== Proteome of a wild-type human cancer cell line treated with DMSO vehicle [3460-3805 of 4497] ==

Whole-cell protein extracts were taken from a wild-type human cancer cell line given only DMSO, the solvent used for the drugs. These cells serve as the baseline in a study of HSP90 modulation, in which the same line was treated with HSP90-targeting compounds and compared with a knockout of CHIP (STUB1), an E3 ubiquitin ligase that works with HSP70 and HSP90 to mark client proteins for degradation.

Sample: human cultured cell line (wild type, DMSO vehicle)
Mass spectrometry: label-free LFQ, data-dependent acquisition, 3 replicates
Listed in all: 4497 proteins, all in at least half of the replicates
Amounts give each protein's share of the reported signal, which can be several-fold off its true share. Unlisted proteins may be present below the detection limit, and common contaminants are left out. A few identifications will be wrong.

ALDH5A1: 8.3 ppm; NECTIN2: 8.2 ppm; SRXN1: 8.2 ppm; SETDB1: 8.2 ppm, detected in 2 of 3; LRRFIP2: 8.2 ppm, detected in 2 of 3; POLR1F: 8.2 ppm; MNAT1: 8.2 ppm; ORC5: 8.2 ppm; MED17: 8.2 ppm, detected in 2 of 3; CTSC: 8.2 ppm, detected in 2 of 3; MRPL52: 8.2 ppm; PPP2R1B: 8.2 ppm; IKBIP: 8.2 ppm; VPS28: 8.1 ppm; WFS1: 8.1 ppm.
YIPF3: 8.1 ppm; WASL: 8.1 ppm; SLC25A12: 8.1 ppm; MAP1LC3B2/MAP1LC3B/MAP1LC3A: 8.1 ppm, detected in 2 of 3; TBC1D5: 8.1 ppm; ELOA: 8.1 ppm; MMTAG2: 8 ppm; PAXBP1: 8 ppm; NT5C: 8 ppm; SPTSSB: 8 ppm; ZNF91/ZNF737/ZNF98/…: 8 ppm; ISY1: 8 ppm; DPF2: 8 ppm, detected in 2 of 3; DUSP12: 8 ppm; CCNK: 8 ppm.
BCL7C: 8 ppm; SAMHD1: 8 ppm; EMSY: 7.9 ppm; NXT1/NXT2: 7.9 ppm; MT-ND1: 7.9 ppm; ZHX2: 7.9 ppm; MB: 7.9 ppm; CMSS1: 7.9 ppm; TM7SF2: 7.9 ppm; SIRT1: 7.9 ppm; ASPSCR1: 7.8 ppm; SLC5A6: 7.8 ppm, detected in 2 of 3; EP400: 7.8 ppm; CHMP7: 7.8 ppm; DNAJC5: 7.8 ppm.
VPS50: 7.8 ppm; NPC2: 7.8 ppm, detected in 2 of 3; RAD18: 7.8 ppm; HGFAC: 7.8 ppm, detected in 2 of 3; CHKA: 7.8 ppm; ALKBH4: 7.7 ppm; CLN6: 7.7 ppm; TUBGCP3: 7.7 ppm; OAS3: 7.7 ppm; ATPAF1: 7.7 ppm; PKN2: 7.7 ppm; EHBP1L1: 7.7 ppm; DNMT3A: 7.6 ppm; NUDT19: 7.6 ppm; GOLT1B: 7.6 ppm.
DEGS1: 7.6 ppm; HDDC2: 7.6 ppm; COQ5: 7.6 ppm; RIC8A: 7.6 ppm; PRCP: 7.5 ppm; GPX4: 7.5 ppm; TBC1D22B/TBC1D22A: 7.5 ppm, detected in 2 of 3; C11orf68: 7.5 ppm; RNF13: 7.5 ppm; FCF1: 7.5 ppm; CDCA5: 7.5 ppm; DLGAP4: 7.4 ppm; GALNT7: 7.4 ppm; CBR3: 7.4 ppm; PDPR: 7.4 ppm.
CALCOCO2: 7.4 ppm, detected in 2 of 3; PIP4K2A: 7.4 ppm; PALLD: 7.4 ppm; STAU2: 7.4 ppm; RPS6KA1: 7.4 ppm; AKT1S1: 7.3 ppm; ANXA3: 7.3 ppm, detected in 2 of 3; ACYP1: 7.3 ppm; MFSD10: 7.3 ppm; RING1: 7.3 ppm; ADPRS: 7.3 ppm, detected in 2 of 3; ATP6V1D: 7.3 ppm; ZMIZ1: 7.3 ppm; GLMN: 7.3 ppm; ALG1: 7.3 ppm.
CWC22: 7.2 ppm, detected in 2 of 3; ANAPC5: 7.2 ppm; NT5DC3: 7.2 ppm; C6orf120: 7.2 ppm; CDC16: 7.2 ppm, detected in 2 of 3; SFXN2: 7.2 ppm; INTS5: 7.2 ppm; ZNF787: 7.1 ppm; CDC26: 7.1 ppm; ATP6AP2: 7.1 ppm; RPP25: 7.1 ppm, detected in 2 of 3; RAB27A: 7 ppm; PDCL: 7 ppm; ATE1: 7 ppm, detected in 2 of 3; DDX49: 7 ppm.
XPO6: 7 ppm; GSE1: 7 ppm; GABPB1: 7 ppm; CHP1: 7 ppm; GPAA1: 7 ppm; BRD8: 7 ppm; CA2: 7 ppm; SYNE2: 7 ppm, detected in 2 of 3; TRAPPC1: 7 ppm; VPS53: 7 ppm; SCPEP1: 7 ppm; RAB34: 6.9 ppm; PPP4R3B: 6.9 ppm, detected in 2 of 3; ACSS2: 6.9 ppm; SELENOT: 6.9 ppm, detected in 2 of 3.
TPRKB: 6.9 ppm; DNAJC1: 6.9 ppm; PDRG1: 6.9 ppm; SCML2: 6.9 ppm; MRPL35: 6.9 ppm; C12orf57: 6.9 ppm; SIRT5: 6.9 ppm; SH2D4A: 6.9 ppm; RGPD3: 6.9 ppm; PPIL4: 6.9 ppm, detected in 2 of 3; RAD51C: 6.9 ppm, detected in 2 of 3; TMEM192: 6.8 ppm; PTPMT1: 6.8 ppm; DPAGT1: 6.8 ppm; GAN: 6.8 ppm.
WIZ: 6.8 ppm; HACL1: 6.8 ppm; APPL1: 6.8 ppm, detected in 2 of 3; KIAA1143: 6.8 ppm; ARRDC1: 6.8 ppm, detected in 2 of 3; LGALS3BP: 6.8 ppm; TRIM3: 6.8 ppm; BRD3: 6.7 ppm, detected in 2 of 3; ALG8: 6.7 ppm, detected in 2 of 3; OTUD4: 6.7 ppm; WRAP53: 6.7 ppm; NAGLU: 6.7 ppm; GFRA1: 6.7 ppm; QPCTL: 6.7 ppm; GMIP: 6.7 ppm, detected in 2 of 3.
RFT1: 6.7 ppm; ABR: 6.7 ppm; DHX34: 6.6 ppm; ORMDL2: 6.6 ppm; GALNT2: 6.6 ppm; CUSTOS: 6.6 ppm; ZC3H13: 6.6 ppm; TPP1: 6.6 ppm, detected in 2 of 3; DMXL2: 6.6 ppm; INTS6: 6.6 ppm; ACP2: 6.6 ppm, detected in 2 of 3; HIP1R: 6.6 ppm; DSCC1: 6.6 ppm; CCDC25: 6.6 ppm; TRMT61A: 6.6 ppm.
PRPF38A: 6.6 ppm, detected in 2 of 3; CPD: 6.5 ppm; ZDHHC20: 6.5 ppm; SUZ12: 6.5 ppm; REXO4: 6.5 ppm; NFYC: 6.5 ppm; VKORC1L1: 6.5 ppm; EML3: 6.5 ppm; SAP30: 6.5 ppm; CXorf38: 6.5 ppm; HPS6: 6.5 ppm, detected in 2 of 3; RHPN2: 6.5 ppm; SNRNP27: 6.5 ppm, detected in 2 of 3; PDIA5: 6.5 ppm; ARHGEF7: 6.5 ppm.
SMG9: 6.5 ppm; ARL2BP: 6.5 ppm; GNG10: 6.5 ppm, detected in 2 of 3; TMEM41B: 6.5 ppm, detected in 2 of 3; TRIM16: 6.4 ppm, detected in 2 of 3; BAG1: 6.4 ppm; RMDN3: 6.4 ppm; GTF2H4: 6.4 ppm; ERGIC2: 6.4 ppm; RNGTT: 6.4 ppm; EMC4: 6.4 ppm; AP3S1: 6.4 ppm; DNAJB12: 6.4 ppm; USP34: 6.4 ppm; MT-ND5: 6.3 ppm, detected in 2 of 3.
PLOD2: 6.3 ppm; VPS18: 6.3 ppm, detected in 2 of 3; ERCC3: 6.3 ppm; PRRC2B: 6.3 ppm; POLR2K: 6.3 ppm, detected in 2 of 3; NCK1: 6.3 ppm; SZRD1: 6.3 ppm; HIF1AN: 6.2 ppm; EI24: 6.2 ppm; PCYOX1L: 6.2 ppm; CHURC1: 6.2 ppm, detected in 2 of 3; CDK2AP1/CDK2AP2: 6.2 ppm; CDCA8: 6.2 ppm; NME3: 6.2 ppm; TP53I11: 6.2 ppm.
EVPL: 6.2 ppm; ACOX3: 6.2 ppm; CCDC59: 6.2 ppm; NABP2: 6.2 ppm; STK10: 6.2 ppm; SDHD: 6.2 ppm, detected in 2 of 3; POP4: 6.2 ppm; SCO2: 6.1 ppm; MED16: 6.1 ppm, detected in 2 of 3; RHBDD2: 6.1 ppm; CDC42EP4: 6.1 ppm; TMX4: 6.1 ppm; SAMD4B: 6.1 ppm; COQ7: 6.1 ppm; SOAT1: 6.1 ppm.
ACAD8: 6 ppm; LRRC1: 6 ppm; ACY1: 6 ppm; NFKBIB: 6 ppm; EIPR1: 6 ppm; STAT6: 6 ppm; FERMT2: 6 ppm; FAM20B: 6 ppm; SLC35E1: 6 ppm; NAA20: 6 ppm; XPC: 6 ppm; BCAS3: 6 ppm; AARSD1: 6 ppm; RIOK1: 6 ppm; PI4K2A: 6 ppm, detected in 2 of 3.
ADD3: 6 ppm; HS1BP3: 6 ppm; RCE1: 6 ppm; WDR6: 5.9 ppm, detected in 2 of 3; FGD3: 5.9 ppm, detected in 2 of 3; HMGCL: 5.9 ppm; CHRAC1: 5.9 ppm; WDR74: 5.9 ppm; BAK1: 5.9 ppm, detected in 2 of 3; CERT1: 5.9 ppm; RFX1: 5.9 ppm; DPH2: 5.9 ppm; KIF1A: 5.9 ppm; ALG2: 5.9 ppm; TTC4: 5.8 ppm.
ISCA1: 5.8 ppm; VEZT: 5.8 ppm, detected in 2 of 3; WASHC3: 5.8 ppm, detected in 2 of 3; EMC6: 5.8 ppm; PHF10: 5.8 ppm; YJU2: 5.8 ppm; CLASP2: 5.8 ppm; TIPIN: 5.8 ppm; SPATS2: 5.8 ppm; PPM1B: 5.8 ppm, detected in 2 of 3; BAIAP2L1: 5.8 ppm; CD55: 5.8 ppm; PDPK1/PDPK2P: 5.8 ppm; DUS2: 5.7 ppm; ACADS: 5.7 ppm.
ELF1: 5.7 ppm, detected in 2 of 3; CHD1L: 5.7 ppm; OSGEP: 5.7 ppm; MED18: 5.7 ppm; MED28: 5.7 ppm; UBE2H: 5.7 ppm; ZMYM3: 5.7 ppm; QDPR: 5.7 ppm; GALNS: 5.7 ppm; CMTM6: 5.7 ppm; MTMR6: 5.7 ppm, detected in 2 of 3; MOSPD2: 5.7 ppm; FTO: 5.7 ppm; RAB2B: 5.7 ppm, detected in 2 of 3; HMG20A: 5.7 ppm.
TIMM17A: 5.7 ppm; DNLZ: 5.6 ppm; RBM7: 5.6 ppm; FBXL18: 5.6 ppm, detected in 2 of 3; NMRAL1: 5.6 ppm; VPS13C: 5.6 ppm, detected in 2 of 3; MZT2A/MZT2B: 5.6 ppm; NFXL1: 5.6 ppm, detected in 2 of 3; GTPBP1: 5.6 ppm; MED22: 5.6 ppm; RAB24: 5.6 ppm; RABAC1: 5.6 ppm; BOD1L1: 5.5 ppm, detected in 2 of 3; SH3BP1/BARGIN: 5.5 ppm; AKTIP: 5.5 ppm.
ERCC2: 5.5 ppm, detected in 2 of 3; TBP/TBPL2: 5.5 ppm, detected in 2 of 3; DHX57: 5.5 ppm; POU2F1/POU2F2: 5.5 ppm; MT-ND4: 5.5 ppm, detected in 2 of 3; DOCK6: 5.5 ppm; OTUD7B: 5.5 ppm; CAPN7: 5.4 ppm; GTF2A1: 5.4 ppm; POLR3E: 5.4 ppm; TBC1D7: 5.4 ppm; NR2F1: 5.4 ppm; MED15: 5.4 ppm; LNPK: 5.4 ppm; CTDSPL2: 5.4 ppm.
MTIF2: 5.4 ppm, detected in 2 of 3; ATXN3: 5.4 ppm; CXXC1: 5.4 ppm; STRIP1: 5.4 ppm; CTU2: 5.3 ppm, detected in 2 of 3; MGAT2: 5.3 ppm; LGMN: 5.3 ppm; LGALS3: 5.3 ppm; BTAF1: 5.3 ppm, detected in 2 of 3; TIMM22: 5.3 ppm; NUDT12: 5.3 ppm, detected in 2 of 3; RETREG3: 5.3 ppm; NAGA: 5.3 ppm; UTP25: 5.3 ppm; VPS37A: 5.3 ppm.
RAB33B: 5.3 ppm; YIPF5: 5.3 ppm, detected in 2 of 3; RRAGA/RRAGB: 5.2 ppm; ATG9A: 5.2 ppm; CCDC22: 5.2 ppm; ERBIN: 5.2 ppm; ITPRID2: 5.2 ppm, detected in 2 of 3; RABEP2: 5.2 ppm, detected in 2 of 3; RNF181: 5.2 ppm, detected in 2 of 3; STAM2: 5.2 ppm, detected in 2 of 3; TLCD1: 5.2 ppm; PACSIN2: 5.2 ppm; MRPL51: 5.2 ppm; RIOX2: 5.2 ppm; PCYT2: 5.2 ppm.
TTF2: 5.2 ppm, detected in 2 of 3.